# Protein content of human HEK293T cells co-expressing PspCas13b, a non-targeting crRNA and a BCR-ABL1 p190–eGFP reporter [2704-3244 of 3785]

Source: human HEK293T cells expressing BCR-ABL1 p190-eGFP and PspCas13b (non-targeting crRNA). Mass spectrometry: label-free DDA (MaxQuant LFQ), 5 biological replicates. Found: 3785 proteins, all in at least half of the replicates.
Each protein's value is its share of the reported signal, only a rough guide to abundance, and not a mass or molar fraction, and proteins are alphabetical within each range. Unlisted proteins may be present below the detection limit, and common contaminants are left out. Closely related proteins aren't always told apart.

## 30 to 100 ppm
symbol	accession
ABT1	Q9ULW3
ACOX1	Q15067
ADNP	Q9H2P0
ARFGAP1	Q8N6T3
ARG2	P78540
ARHGAP17	Q68EM7
ARID1A	O14497
ASRGL1	Q7L266
ATL3	Q6DD88
ATP1B1	P05026
BAG3	O95817
BCKDK	O14874
CAMK1	Q14012
CCDC22	O60826
CCDC43	Q96MW1
CDK9	P50750
CHP1	Q99653
CLASP1	Q7Z460
CLPTM1	O96005
COMMD8	Q9NX08
CTSA	P10619
CUL2	Q13617
CWF19L1	Q69YN2
CXorf38	Q8TB03
DAG1	Q14118
DBR1	Q9UK59
DDX10	Q13206
DHX40	Q8IX18
DNAAF10	Q96MX6
DNAJC13	O75165
DNPEP	Q9ULA0
DOHH	Q9BU89
DPYSL4	O14531
EARS2	Q5JPH6
ECD	O95905
EED	O75530
EEFSEC	P57772
EPB41L3	A8K968
ERCC2	P18074
ESF1	Q9H501
EXOC4	Q96A65
FBXO7	Q9Y3I1
FLOT1	O75955
FRG1	Q14331
GADD45GIP1	Q8TAE8
GEMIN6	Q8WXD5
GLB1	P16278
GLMN	Q92990
GLYR1	Q49A26
GPT2	Q8TD30
GTF2B	Q00403
HDHD2	Q9H0R4
INA	Q16352
INTS13	Q9NVM9
IRAK1	P51617
LANCL2	Q9NS86
LIMS1	P48059
LPCAT1	Q8NF37
MACF1	Q9UPN3
MCRIP1	C9JLW8
MORF4L2	Q15014
MRPL1	Q9BYD6
MRPL40	Q9NQ50
MRPL58	Q14197
MSH3	P20585
MYO1B	O43795
MZT2A/MZT2B	Q6P582
NCBP3	Q53F19
NDC1	Q9BTX1
NDUFA12	Q9UI09
NDUFA3	O95167
NDUFB9	Q9Y6M9
NDUFS6	O75380
NEK7	Q8TDX7
NME3	Q13232
NOP53	Q9NZM5
NPC1	O15118
NT5C	Q8TCD5
NUDCD3	Q8IVD9
NUDT16	Q96DE0
OSBPL11	Q9BXB4
PAF1	Q8N7H5
PAK1IP1	Q9NWT1
PATL1	Q86TB9
PDXP	Q96GD0
PHAX	Q9H814
PHF10	Q8WUB8
POGZ	Q7Z3K3
POLR1A	O95602
POLR2G	P62487
POLR3C	Q9BUI4
POLR3F	Q9H1D9
PPIG	Q13427
PPP1R10	Q96QC0
QPRT	Q15274
RAB5A	P20339
RABEP1	Q15276
RABGAP1L	Q5R372
RIOK1	Q9BRS2
RPF1	Q9H9Y2
SH3GLB2	Q9NR46
SLC39A14	Q15043
SLTM	Q9NWH9
SMAP1	Q8IYB5
SNX27	Q96L92
SPEN	Q96T58
TCF25	Q9BQ70
THOC1	Q96FV9
TMEM165	Q9HC07
TNKS1BP1	Q9C0C2
TRAPPC5	Q8IUR0
TRMT6	Q9UJA5
TRNT1	Q96Q11
TXNRD2	Q9NNW7
USP22	Q9UPT9
USP24	Q9UPU5
WAPL	Q7Z5K2
WARS2	Q9UGM6
ZNG1B/ZNG1A/ZNG1C/…	Q8IUF1

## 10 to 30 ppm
gene	accession
AASS	Q9UDR5
ABCB10	Q9NRK6
ABHD11	Q8NFV4
ABI1	Q8IZP0
ABRAXAS2	Q15018
ACP2	P11117
ACY1	Q03154
ADPGK	Q9BRR6
ADPRS	Q9NX46
AKAP8	O43823
ALDH16A1	Q8IZ83
ALG1	Q9BT22
ALKBH2	Q6NS38
ANAPC4	Q9UJX5
ANAPC5	Q9UJX4
ANK3	Q12955
APOBEC3C	Q9NRW3
ARFGAP2	Q8N6H7
ARHGAP19	Q14CB8
ARHGEF2	Q92974
ARMC1	Q9NVT9
ARMC8	Q8IUR7
ARMCX3	Q9UH62
ARPIN	Q7Z6K5
ASH2L	Q9UBL3
ASMTL	O95671
ATAD2	Q6PL18
ATG5	Q9H1Y0
ATG7	O95352
ATP5PF	P18859
ATP6AP2	O75787
AURKA	O14965
BAK1	Q16611
BCKDHB	P21953
BIRC6	Q9NR09
BOD1L1	Q8NFC6
BRAP	Q7Z569
BUD23	O43709
CCDC25	Q86WR0
CD276	Q5ZPR3
CDC34	P49427
CDCA8	Q53HL2
CDK5RAP3	Q96JB5
CDK6	Q00534
CDK7	P50613
CEP170	Q5SW79
CHAF1A	Q13111
CHD1L	Q86WJ1
CHEK1	O14757
CHID1	Q9BWS9
CHMP2A	O43633
CLCC1	Q96S66
CLGN	O14967
CLPTM1L	Q96KA5
CNOT10	Q9H9A5
CNOT11	Q9UKZ1
CNPY3	Q9BT09
COG2	Q14746
COL6A1	P12109
COMMD2	Q86X83
CPSF4	O95639
CRNKL1	Q9BZJ0
CTNNAL1	Q9UBT7
CTSL	P07711
CUSTOS	Q96C57
CUTC	Q9NTM9
CWC15	Q9P013
DAXX	Q9UER7
DCK	P27707
DCTN6	O00399
DCUN1D1	Q96GG9
DDA1	Q9BW61
DDX31	Q9H8H2
DDX49	Q9Y6V7
DECR1	Q16698
DERA	Q9Y315
DHTKD1	Q96HY7
DHX57	Q6P158
DICER1	Q9UPY3
DMAP1	Q9NPF5
DNAJC10	Q8IXB1
DPCD	Q9BVM2
DPM3	Q9P2X0
DUS3L	Q96G46
DVL2	O14641
DYNC1LI2	O43237
ECSIT	Q9BQ95
EDRF1	Q3B7T1
EGLN1	Q9GZT9
EHMT2	Q96KQ7
EIF2B5	Q13144
EIF4ENIF1	Q9NRA8
EIF4G3	O43432
ERAL1	O75616
ERCC3	P19447
ERCC6L	Q2NKX8
ERLIN1	O75477
EXOC1	Q9NV70
EZH2	Q15910
FAM114A2	Q9NRY5
FDX1	P10109
FDXR	P22570
FHOD1	Q9Y613
FLYWCH2	Q96CP2
FN3KRP	Q9HA64
FOXK1	P85037
FOXRED1	Q96CU9
FUCA2	Q9BTY2
GALM	Q96C23
GALNT7	Q86SF2
GCA	P28676
GDPD1	Q8N9F7
GDPGP1	Q6ZNW5
GEMIN2	O14893
GFUS	Q13630
GGPS1	O95749
GLDC	P23378
GNA11	P29992
GNAQ	P50148
GNE	Q9Y223
GOLGA3	Q08378
GOLPH3	Q9H4A6
GOPC	Q9HD26
GOSR1	O95249
GPATCH11	Q8N954
GPC4	O75487
GTF2E2	P29084
GTF2H2C/GTF2H2	Q6P1K8
GTF3C2	Q8WUA4
HDHD3	Q9BSH5
HINT3	Q9NQE9
HIRIP3	Q9BW71
HLTF	Q14527
HMCES	Q96FZ2
HMGCL	P35914
HMMR	O75330
HPCAL1	P37235
HPF1	Q9NWY4
HS2ST1	Q7LGA3
HTT	P42858
IGBP1	P78318
IKBKG	Q9Y6K9
IMP4	Q96G21
IQGAP2	Q13576
IRF2BP1	Q8IU81
IRGQ	Q8WZA9
ISY1	Q9ULR0
KDM2A	Q9Y2K7
KIAA2013	Q8IYS2
KIF1A	Q12756
KIF22	Q14807
KIF4A	O95239
KLC2	Q9H0B6
KNOP1	Q1ED39
KRT18	P05783
LIMA1	Q9UHB6
LIMD1	Q9UGP4
LIPA	P38571
LRATD2	Q96KN1
MAD1L1	Q9Y6D9
MAEA	Q7L5Y9
MAGED1	Q9Y5V3
MAP1S	Q66K74
MAP4K4	O95819
MAP7D1	Q3KQU3
MAPKAPK2	P49137
MAVS	Q7Z434
MBOAT7	Q96N66
MCU	Q8NE86
MEAF6	Q9HAF1
MEAK7	Q6P9B6
MED14	O60244
MED17	Q9NVC6
MED20	Q9H944
MED27	Q6P2C8
MEMO1	Q9Y316
MEPCE	Q7L2J0
METTL13	Q8N6R0
MIA3	Q5JRA6
MINDY3	Q9H8M7
MMUT	P22033
MNAT1	P51948
MPHOSPH8	Q99549
MPP1	Q00013
MPZL1	O95297
MRM3	Q9HC36
MRPL21	Q7Z2W9
MRPL32	Q9BYC8
MRPS18A	Q9NVS2
MRPS18C	Q9Y3D5
MTARC1	Q5VT66
MTERF3	Q96E29
MTMR1	Q13613
MTPAP	Q9NVV4
MTR	Q99707
MVD	P53602
MVK	Q03426
MYEF2	Q9P2K5
MYO1C	O00159
MYO6	Q9UM54
NADK2	Q4G0N4
NAGK	Q9UJ70
NCAPG2	Q86XI2
NCK1	P16333
NCKIPSD	Q9NZQ3
NDUFB5	O43674
NDUFB8	O95169
NECAP2	Q9NVZ3
NELFCD	Q8IXH7
NFKB1	P19838
NGDN	Q8NEJ9
NHERF2	Q15599
NIT1	Q86X76
NKAP	Q8N5F7
NQO2	P16083
NSMCE1	Q8WV22
NT5C3A	Q9H0P0
NTHL1	P78549
NUB1	Q9Y5A7
NUCB1	Q02818
NUDT9	Q9BW91
OCRL	Q01968
OVCA2	Q8WZ82
PAAF1	Q9BRP4
PACSIN3	Q9UKS6
PALLD	Q8WX93
PANK4	Q9NVE7
PARVA	Q9NVD7
PARVB	Q9HBI1
PAXBP1	Q9Y5B6
PAXX	Q9BUH6
PBX2	P40425
PDK3	Q15120
PEX14	O75381
PIGK	Q92643
PIGS	Q96S52
PIP5K1A	Q99755
PLD3	Q8IV08
PLK1	P53350
PMM2	O15305
POLD3	Q15054
POLE	Q07864
POLR1E	Q9GZS1
POLR3E	Q9NVU0
POLR3G	O15318
POLR3K	Q9Y2Y1
POLRMT	O00411
POU3F2/POU3F3/POU3F1	P20265
PPFIA1	Q13136
PPHLN1	Q8NEY8
PPM1A	P35813
PPM1B	O75688
PPP1R12A	O14974
PPP1R2/PPP1R2B	P41236
PRCC	Q92733
PRCP	P42785
PRKAB1	Q9Y478
PRORP	O15091
PRTFDC1	Q9NRG1
PSME4	Q14997
PSMG2	Q969U7
PTBP2	Q9UKA9
PTDSS1	P48651
PTK7	Q13308
PTPRF	P10586
QSOX2	Q6ZRP7
RAB11FIP1	Q6WKZ4
RAB18	Q9NP72
RAB23	Q9ULC3
RAB24	Q969Q5
RAB5B	P61020
RAB9A	P51151
RABGGTA	Q92696
RABL6	Q3YEC7
RAF1	P04049
RANBP9	Q96S59
RBM27	Q9P2N5
RBP1	P09455
RCC1L	Q96I51
RCOR1	Q9UKL0
REPS1	Q96D71
RFK	Q969G6
RFT1	Q96AA3
RHOG	P84095
RIC8A	Q9NPQ8
RING1	Q06587
RIOK2	Q9BVS4
RIPK1	Q13546
RNF214	Q8ND24
ROCK2	O75116
RPS6KA1	Q15418
RPUSD3	Q6P087
RRAGC/RRAGD	Q9HB90
RSF1	Q96T23
RTF1	Q92541
RWDD1	Q9H446
SAMD4B	Q5PRF9
SCAF11	Q99590
SCAMP1	O15126
SCML2	Q9UQR0
SDE2	Q6IQ49
SEC16A	O15027
SEC24A	O95486
SEC24B	O95487
SEC24D	O94855
SELENOF	O60613
SENP3	Q9H4L4
SEPHS2	Q99611
SERPINB1	P30740
SGPL1	O95470
SGTB	Q96EQ0
SIRT1	Q96EB6
SKIC3	Q6PGP7
SLC25A17	O43808
SLC27A4	Q6P1M0
SLC35A4	L0R6Q1
SLC5A6	Q9Y289
SLC6A15	Q9H2J7
SMAP2	Q8WU79
SMC5	Q8IY18
SMG8	Q8ND04
SMYD5	Q6GMV2
SNCA	P37840
SNRNP27	Q8WVK2
SNTB2	Q13425
SNX17	Q15036
SPAG7	O75391
SPOUT1	Q5T280
SPTBN2	O15020
SQLE	Q14534
SQSTM1	Q13501
SRA1	Q9HD15
SRPK2	P78362
STARD9	Q9P2P6
STAT3	P40763
STAU2	Q9NUL3
STEAP3	Q658P3
STEEP1	Q9H5V9
STK24	Q9Y6E0
STK3	Q13188
STK4	Q13043
STX7	O15400
STXBP1	P61764
STXBP2	Q15833
STXBP3	O00186
SUGP2	Q8IX01
SUN2	Q9UH99
TARBP1	Q13395
TARBP2	Q15633
TBC1D23	Q9NUY8
TBC1D9B	Q66K14
TBCD	Q9BTW9
TBK1	Q9UHD2
TCEAL4	Q96EI5
TDP2	O95551
TERF2	Q15554
TEX264	Q9Y6I9
TIMM10	P62072
TIMM8B	Q9Y5J9
TIMMDC1	Q9NPL8
TJP1	Q07157
TMEM65	Q6PI78
TMT1A	Q9H8H3
TMTC3	Q6ZXV5
TMX4	Q9H1E5
TOE1	Q96GM8
TOM1	O60784
TPM1	H7BYY1
TPMT	P51580
TRAPPC12	Q8WVT3
TRIM24	O15164
TRIM25	Q14258
TRIM33	Q9UPN9
TRIM65	Q6PJ69
TRMT61A	Q96FX7
TSEN15	Q8WW01
TSEN34	Q9BSV6
TSPAN6	O43657
TTC19	Q6DKK2
TTC27	Q6P3X3
TTI1	O43156
TUBGCP4	Q9UGJ1
TXNDC9	O14530
UBAC2	Q8NBM4
UBAP2	Q5T6F2
UBE2Z	Q9H832
UBE3A	Q05086
UBE4B	O95155
UBR7	Q8N806
UBXN4	Q92575
UBXN7	O94888
UFL1	O94874
UFSP2	Q9NUQ7
UPF2	Q9HAU5
UQCC1	Q9NVA1
USP11	P51784
USP48	Q86UV5
UTP11	Q9Y3A2
UTP25	Q68CQ4
VPS26C	O14972
VPS51	Q9UID3
WASF2	Q9Y6W5
WASHC2A	Q641Q2
WDR33	Q9C0J8
WDR41	Q9HAD4
WDR54	Q9H977
WDR74	Q6RFH5
WRAP53	Q9BUR4
WRNIP1	Q96S55
XPC	Q01831
YME1L1	Q96TA2
YOD1	Q5VVQ6
YTHDC2	Q9H6S0
YY1	P25490
ZC3H4	Q9UPT8
ZC3H7A	Q8IWR0
ZCCHC3	Q9NUD5
ZCCHC8	Q6NZY4
ZNF280C	Q8ND82
ZNF346	Q9UL40
ZNF598	Q86UK7
ZNF638	Q14966